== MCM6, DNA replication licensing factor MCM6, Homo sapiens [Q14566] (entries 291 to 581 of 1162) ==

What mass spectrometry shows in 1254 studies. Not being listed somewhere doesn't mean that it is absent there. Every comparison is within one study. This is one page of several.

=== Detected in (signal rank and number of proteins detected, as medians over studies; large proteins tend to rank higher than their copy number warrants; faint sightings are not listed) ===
IMR-90 cells; #650 of 7500 (1 study)
22Rv1 cells; #540 of 5100 (9 studies, middle half 310 to 610)
fibroblasts (Homo sapiens with human cytomegalovirus); #610 of 6600 (1 study)
luminal progenitor cells; #580 of 5800 (1 study)
WM-266-4 cells; #370 of 2500 (1 study)
SF188 cells; #400 of 2800 (1 study)
RD cells; #670 of 7700 (2 studies, 580 to 760)
ABC-1 cells; #440 of 3300 (1 study)
AML blasts; #590 of 5800 (2 studies, 400 to 770)
peripheral blood leukocytes; #490 of 4100 (1 study)
SCC61 cells; #440 of 3300 (1 study)
pelvis; #580 of 5400 (1 study)
SK-N-SH cells (Homo sapiens with West Nile virus); #440 of 3200 (1 study)
LP-1 cells; #710 of 8100 (1 study)
telencephalic organoids; #600 of 5900 (1 study)
BT-474 cells; #600 of 5800 (4 studies, 470 to 970)
Hs 578T cells; #600 of 5600 (2 studies, 310 to 880)
KCNR cells; #740 of 8700 (1 study)
SUM159PT cells; #600 of 5600 (5 studies, 290 to 830)
MO3.13 cells; #340 of 1800 (4 studies, 200 to 590)
HT-29 cells; #680 of 7100 (6 studies, 270 to 2500)
RH36 cells; #520 of 4300 (1 study)
SiHa cells; #300 of 1400 (1 study)
NCI-H1975 cells; #600 of 5500 (2 studies, 420 to 780)
fibroblasts (Homo sapiens with Murine respirovirus); #700 of 7300 (1 study)
SK-N-SH cells; #470 of 3300 (1 study)
SK-MEL-147 cells; #740 of 8000 (1 study)
frontal lobe; #450 of 3000 (1 study)
HPNE cells; #580 of 4900 (1 study)
cerebral organoids; #610 of 5400 (9 studies, middle half 550 to 1600)
SQ20B cells; #480 of 3200 (1 study)
medulloblastoma tumor; #760 of 8300 (1 study)
glioma stem cells; #710 of 7000 (3 studies, 520 to 910)
iPSC-derived myoblasts; #640 of 5700 (1 study)
CHLA-266 cells; #440 of 2700 (1 study)
Huh1 cells; #650 of 5900 (2 studies, 430 to 860)
WM239A cells; #720 of 7200 (1 study)
A375 cells; #650 of 5800 (15 studies, middle half 540 to 820)
ACHN cells; #510 of 3400 (1 study)
UMRC-2 cells; #430 of 2400 (1 study)
cultured breast cell line; #730 of 6900 (1 study)
dermal microvascular endothelial cells; #720 of 6700 (2 studies, 650 to 790)
iPSC-derived neural cells; #800 of 8300 (1 study)
BLM cells; #780 of 7700 (1 study)
NCI-H838 cells; #500 of 3100 (1 study)
brain microvascular endothelial cells; #620 of 4900 (5 studies, 460 to 1200)
A431 cells; #700 of 6200 (4 studies, 190 to 1700)
A549 cells (Homo sapiens with Severe acute respiratory syndrome coronavirus 2); #570 of 4100 (4 studies, 480 to 730)
hTERT RPE-1 cells; #760 of 7100 (3 studies, 550 to 760)
pericytes (Homo sapiens with Human immunodeficiency virus 1 with Severe acute respiratory syndrome coronavirus 2); #720 of 6500 (1 study)
KM12 cells; #660 of 5500 (2 studies, 580 to 740)
NCI-H23 cells; #660 of 5400 (2 studies, 400 to 930)
Ishikawa cells; #660 of 5400 (2 studies, 260 to 1100)
MNT-1 cells; #690 of 5800 (2 studies, 110 to 1300)
HFFF-TERT fibroblasts (Homo sapiens with Human betaherpesvirus 5); #760 of 7000 (2 studies, 580 to 930)
HMy2.C1R cells; #800 of 7700 (1 study)
T24 cells; #600 of 4400 (4 studies, 230 to 980)
HT-1080 cells; #650 of 5000 (5 studies, 250 to 1600)
thymus; #510 of 3100 (1 study)
N/TERT-1 keratinocytes; #760 of 6900 (1 study)
SKOV3-IP1 cells; #730 of 6300 (1 study)
Capan-2 cells; #450 of 2400 (3 studies, 410 to 540)
RPTEC/TERT1 cells; #530 of 3300 (2 studies, 420 to 650)
melanoma; #800 of 7300 (3 studies, 580 to 2400)
AMO-1 cells; #580 of 3900 (2 studies, 530 to 640)
H460 cells; #640 of 4800 (2 studies, 580 to 710)
HBEC3-KT cells; #640 of 4600 (1 study)
PL45 cells; #470 of 2500 (1 study)
HFFF-TERT fibroblasts (Homo sapiens with human cytomegalovirus); #710 of 5800 (1 study)
ACH-3P cells; #480 of 2600 (1 study)
HD-MB03 cells; #620 of 4300 (2 studies)
NCH82 cells; #480 of 2600 (1 study)
breast; #730 of 5900 (1 study)
SW1463 cells; #880 of 8600 (1 study)
BT12 cells; #460 of 2400 (1 study)
urothelial cells (Homo sapiens with BK polyomavirus); #830 of 7500 (1 study)
JHOC-5 cells; #790 of 6900 (2 studies, 740 to 840)
Calu-3 cells (Homo sapiens with Severe acute respiratory syndrome coronavirus 2); #820 of 7400 (4 studies, 480 to 1300)
THP-1 macrophages (Homo sapiens with Vaccinia virus); #820 of 7200 (1 study)
testis; #600 of 3900 (2 studies, 500 to 700)
osteoblasts; #810 of 7100 (1 study)
mesangial cells; #820 of 6800 (1 study)
BT-20 cells; #770 of 6000 (2 studies, 370 to 1200)
SU-DIPGXIII cells; #500 of 2600 (1 study)
Panc-1 cells; #740 of 5600 (8 studies, middle half 660 to 930)
LNCaP cells; #700 of 5000 (8 studies, middle half 510 to 830)
blastocyst; #760 of 5800 (1 study)
Calu-3 cells; #860 of 7400 (2 studies, 460 to 1300)
N/TERT keratinocytes; #680 of 4700 (1 study)
OSU-CLL cells; #290 of 840 (1 study)
MFM223 and MDA-MB-231 cells; #830 of 6900 (1 study)
breast cell lines; #490 of 2300 (1 study)
Caki-2 cells; #460 of 2100 (2 studies, 450 to 470)
CaOV3 cells; #720 of 5000 (1 study)
HK-2 cells; #690 of 4600 (2 studies, 410 to 980)
urothelial cells; #880 of 7500 (1 study)
OVCAR-3 cells; #880 of 7300 (3 studies, 630 to 920)
MUTZ-3 cells; #660 of 4200 (1 study)
pericytes; #830 of 6500 (1 study)
UPMM3 cells; #590 of 3200 (1 study)
OE19 cells; #590 of 3200 (1 study)
HSC-6 cells; #590 of 3200 (1 study)
EGI-1 cells; #790 of 5800 (1 study)
LPS141 cells; #860 of 6600 (1 study)
liver sinusoidal endothelial cells; #870 of 6800 (1 study)
NCI-H2030 cells; #800 of 5600 (2 studies)
pericytes (Homo sapiens with Severe acute respiratory syndrome coronavirus 2); #860 of 6500 (1 study)
tumor; #850 of 6200 (1 study)
bone marrow; #670 of 3800 (2 studies, 430 to 910)
pancreatic duct-like organoids; #780 of 5200 (2 studies, 770 to 790)
NCI-H1650 cells; #630 of 3300 (1 study)
OMM2.5 cells; #640 of 3400 (1 study)
pancreatic cancer cells; #870 of 6300 (3 studies, 760 to 970)
QH cells; #660 of 3500 (1 study)
enteroids; #880 of 6300 (1 study)
SK-HEP-1 cells; #670 of 3600 (1 study)
colon organoids; #650 of 3300 (3 studies, 400 to 840)
H1944 cells; #580 of 2700 (1 study)
PC-3 cells; #860 of 5800 (10 studies, middle half 510 to 1100)
RPE1 cells; #630 of 3000 (5 studies, 490 to 1200)
OKF6/TERT1 cells; #740 of 4100 (1 study)
Caki-1 cells; #540 of 2200 (3 studies, 520 to 780)
tonsil; #810 of 5000 (1 study)
podocytes; #590 of 2700 (2 studies, 580 to 610)
Huh7 xenograft tumor (Homo sapiens with Mus musculus); #770 of 4400 (1 study)
MDA-MB-231 cells; #750 of 4200 (39 studies, middle half 540 to 1100)
IMR-32 cells; #660 of 3200 (1 study)
mammary xenograft tumor (Homo sapiens with Mus musculus); #1100 of 8100 (1 study)
iPSC-derived midbrain progenitor cells; #970 of 6700 (1 study)
SUIT-2 cells; #570 of 2300 (2 studies, 480 to 670)
H1792 cells; #640 of 2900 (1 study)
HPAC cells; #590 of 2400 (3 studies, 340 to 600)
LN-18 cells; #570 of 2300 (1 study)
U-87 MG cells; #870 of 5200 (4 studies, 320 to 1200)
CD8+ T cells; #570 of 2100 (2 studies, 290 to 840)
H1975 cells; #680 of 3000 (1 study)
BE(2)-C cells; #910 of 5400 (2 studies, 520 to 1300)
patient-derived tumoroids; #1000 of 6600 (1 study)
T47D cells; #820 of 4300 (8 studies, middle half 440 to 1100)
H1688 cells; #590 of 2200 (1 study)
HaCaT cells; #800 of 3900 (7 studies, 290 to 910)
iPSC-derived neurons; #1000 of 6800 (6 studies, 420 to 3500)
Huh-7 Lunet cells; #660 of 2700 (1 study)
ES-2 cells; #880 of 4800 (1 study)
HepG2 cells; #990 of 6000 (20 studies, middle half 690 to 1500)
iPSC-derived neural stem cells; #490 of 1500 (1 study)
HepAD38 cells; #850 of 4400 (1 study)
AsPC-1 cells; #810 of 4000 (3 studies, 450 to 1600)
BeWo b30 cells; #810 of 4000 (1 study)
trophoblast stem cells; #930 of 5200 (2 studies, 820 to 1000)
diffuse intrinsic pontine glioma cells; #660 of 2600 (1 study)
KM12C cells; #1100 of 6800 (1 study)
NIH:OVCAR-3 cells; #920 of 4900 (1 study)
HFF-1 cells (Homo sapiens with Human betaherpesvirus 5); #940 of 5100 (1 study)
SK-N-BE(2)-C cells; #910 of 4700 (1 study)
brainstem organoids; #730 of 3000 (1 study)
kidney tubular epithelial cells; #1300 of 9200 (1 study)
vertebral bone marrow; #370 of 760 (1 study)
C-33 A cells; #490 of 1400 (1 study)
glioblastoma cells; #950 of 5000 (6 studies, 230 to 2300)
pluripotent stem cell-derived neurons; #860 of 4100 (1 study)
kidney organoids; #840 of 3800 (2 studies, 260 to 1400)
fibroblasts; #1000 of 5700 (6 studies, 690 to 1900)
dental pulp stem cells; #900 of 4400 (1 study)
NCI-H292 cells; #620 of 2000 (1 study)
endothelial cells; #900 of 4300 (1 study)
MCF7-TR cells; #770 of 3100 (1 study)
A375R cells; #1000 of 5600 (1 study)
786-O cells; #600 of 1900 (2 studies, 550 to 640)
iPSC-derived neural stem cells (Homo sapiens with Zika virus); #530 of 1500 (1 study)
PC-3 and PC-3M cells; #710 of 2600 (1 study)
HFFF2 cells; #1100 of 6700 (1 study)
glioblastoma stem cells; #750 of 2900 (2 studies, 570 to 930)
lentoid bodies; #1300 of 8700 (1 study)
HMEC-1 cells; #830 of 3300 (1 study)
HFE cells; #590 of 1700 (1 study)
midbrain organoids; #1100 of 6300 (1 study)
triple-negative breast cancer cells; #690 of 2300 (1 study)
HEK293T cells (Homo sapiens with Human immunodeficiency virus 1); #420 of 800 (1 study)
RT-112 cells; #750 of 2600 (2 studies, 270 to 1200)
BEAS-2B cells; #750 of 2500 (3 studies, 600 to 840)
THP-1 macrophages; #1000 of 4800 (8 studies, middle half 560 to 1800)
SK-BR-3 cells; #1100 of 5600 (3 studies, 790 to 2700)
iPSC-derived neural stem cells (Homo sapiens with Dengue virus); #590 of 1500 (1 study)
transplanted colon organoids; #1000 of 4700 (1 study)
pancreatic cancer cell lines; #910 of 3500 (1 study)
double-positive cells; #1200 of 5800 (1 study)
RCC4 cells; #1200 of 6300 (1 study)
KURAMOCHI cells; #1100 of 5100 (1 study)
hTERT-BJ-5ta fibroblasts; #740 of 2300 (1 study)
Huh7 cells (Homo sapiens with Poliovirus); #660 of 1800 (1 study)
SK-MEL-2 cells; #1300 of 6600 (1 study)
NUGC cells; #740 of 2200 (1 study)
WPMY-1 cells; #870 of 3100 (1 study)
skin-derived mast cells; #1000 of 4100 (1 study)
SK-MEL-239 cells; #1100 of 4700 (1 study)
HPAF-II cells; #820 of 2700 (3 studies, 750 to 940)
SNU-387 cells; #1300 of 6300 (2 studies, 880 to 1600)
iPSC-derived cardiomyocytes; #1100 of 4600 (8 studies, middle half 600 to 1500)
SCC-25 cells; #900 of 3300 (1 study)
ovarian tumor; #1400 of 7300 (3 studies, 840 to 2100)
skull bone marrow; #1000 of 4300 (1 study)
HPDE cells; #800 of 2500 (1 study)
esophagus; #1200 of 5800 (3 studies, 680 to 2500)
jejunal enteroids; #1300 of 6700 (1 study)
foreskin fibroblasts; #1100 of 4900 (2 studies, 780 to 1500)
cancer-associated fibroblasts; #1300 of 6700 (2 studies, 1100 to 1500)
MEG-01 cells; #1400 of 7300 (2 studies, 730 to 2000)
Huh7 cells (Homo sapiens with Dengue virus); #690 of 1800 (1 study)
hCMEC/D3 cells; #1200 of 5500 (2 studies, 960 to 1500)
low-grade serous ovarian carcinoma cell lines; #1200 of 5500 (1 study)
SUIT-2.028 cells; #690 of 1700 (1 study)
1411H cells; #760 of 2100 (1 study)
KM12SM cells; #1400 of 6700 (1 study)
SK-OV-3 cells; #1200 of 4800 (3 studies, 820 to 1700)
ARPE-19 cells; #1400 of 6600 (2 studies, 900 to 1800)
astrocytes (Homo sapiens with Human immunodeficiency virus 1 with Severe acute respiratory syndrome coronavirus 2); #1300 of 5600 (1 study)
Huh7 cells (Homo sapiens with Zika virus); #720 of 1800 (1 study)
UPMD2 cells; #960 of 3200 (1 study)
K029A cells; #1400 of 6600 (1 study)
MKN cells; #810 of 2200 (1 study)
AGS cells; #1200 of 5300 (3 studies, 1000 to 1400)
HFF-1 cells; #1200 of 4700 (4 studies, 860 to 1400)
HUVEC; #1400 of 6300 (6 studies, 860 to 2200)
HGEK-16 gingival keratinocytes; #960 of 3100 (1 study)
SNU-475 cells; #560 of 1000 (1 study)
ovarian carcinoma; #1200 of 4400 (1 study)
trophectoderm stem cells; #970 of 3000 (1 study)
placenta barrier model; #1500 of 7000 (1 study)
lung; #1500 of 6700 (4 studies, 810 to 3000)
PANC-1 and stellate cell co-culture; #830 of 2200 (1 study)
PSN1 cells; #1700 of 8900 (1 study)
brain organoids (Homo sapiens with Oropouche virus); #1300 of 5200 (1 study)
stem cell-derived cardiomyocyte aggregates; #1100 of 4000 (1 study)
MCF10A cells; #1200 of 4500 (10 studies, middle half 810 to 1300)
HGEK-16 gingival keratinocytes (Homo sapiens with Aggregatibacter aphrophilus); #1100 of 3300 (1 study)
rectal cancer; #1200 of 4000 (1 study)
myoblasts; #820 of 2000 (1 study)
stem cell-derived islets; #1300 of 4700 (1 study)
cortical organoids; #1300 of 4900 (4 studies, 420 to 2200)
MRC-5 cells; #1300 of 4700 (2 studies, 880 to 1700)
differentiated neural progenitor cells; #1400 of 5900 (1 study)
lung microvascular endothelial cells; #1300 of 4600 (1 study)
teratoma; #1100 of 3400 (1 study)
MRC-5 cells (Homo sapiens with Simian adenovirus Y25 with Severe acute respiratory syndrome coronavirus 2); #1500 of 5900 (1 study)
peripheral blood mononuclear cells; #1500 of 5900 (5 studies, 950 to 3300)
pleura; #1400 of 5500 (1 study)
skull; #1200 of 4200 (2 studies, 720 to 1800)
oral squamous cell carcinoma tissue; #790 of 1700 (1 study)
HEK293T cells (Homo sapiens with Human immunodeficiency virus 2); #550 of 820 (1 study)
differentiated SH-SY5Y cells; #700 of 1300 (1 study)
brain endothelial cells; #1800 of 8500 (1 study)
epithelial cells; #1000 of 2900 (1 study)
mesenchymal stem cells; #1600 of 6900 (2 studies, 1000 to 2200)
aortic endothelial cells; #1500 of 6100 (2 studies, 900 to 2200)
BT40 cells; #1300 of 4600 (1 study)
HCC1937 cells; #1300 of 4100 (1 study)
placenta; #790 of 1600 (1 study)
CFPAC-1 cells; #930 of 2200 (2 studies, 790 to 1100)
H226 cells; #1100 of 3100 (1 study)
Hs 766T cells; #990 of 2400 (2 studies, 720 to 1200)
meibomian gland carcinoma cells; #1200 of 3800 (1 study)
neuroepithelial stem cells; #1200 of 3200 (1 study)
astrocytes (Homo sapiens with Severe acute respiratory syndrome coronavirus 2); #1500 of 5600 (1 study)
CuFi-5 cells; #1200 of 3700 (1 study)
embryo; #720 of 1200 (1 study)
HGEK-16 gingival keratinocytes (Homo sapiens with Aggregatibacter actinomycetemcomitans); #1200 of 3300 (1 study)
patient-derived glioblastoma cells; #1300 of 4100 (1 study)
HFF-1 cells (Homo sapiens with Monkeypox virus); #1200 of 3000 (1 study)
HGEK-16 gingival keratinocytes (Homo sapiens with Aggregatibacter aphrophilus with Aggregatibacter actinomycetemcomitans); #1200 of 3300 (1 study)
H292 cells; #880 of 1700 (1 study)
dermal fibroblasts; #1600 of 5400 (8 studies, middle half 1300 to 2400)
induced neurons; #1700 of 5900 (5 studies, 690 to 2600)
umbilical vein endothelial cells; #1600 of 5400 (5 studies, 320 to 1900)
HCT-15 cells; #1700 of 5900 (2 studies, 600 to 2800)
skeletal muscle fibers; #1000 of 2200 (1 study)
colorectal tumor; #1400 of 4000 (5 studies, 1300 to 2200)
pancreatic neuroendocrine neoplasm; #1900 of 7000 (1 study)
olfactory neuroepithelial cells; #1200 of 2900 (1 study)
MDA-MB-415 cells; #1400 of 4000 (1 study)
skin fibroblasts; #1500 of 4300 (8 studies, middle half 1000 to 2100)
dermal lymphatic endothelial cells; #1600 of 4600 (1 study)
keratinocytes; #1500 of 4200 (5 studies, 830 to 2000)
lung adenocarcinoma cells; #2000 of 7100 (2 studies, 97 to 3800)
choroid plexus organoids; #1900 of 6300 (1 study)
neurons; #1800 of 5800 (1 study)
prostate tumor xenograft; #930 of 1500 (1 study)
cholangiocytes; #2100 of 7500 (1 study)
THP-1 cells (Homo sapiens with Mycobacterium marinum); #1300 of 3100 (1 study)
VL-17A cells; #1900 of 6100 (1 study)
iPSC-derived cardioids; #1600 of 4600 (1 study)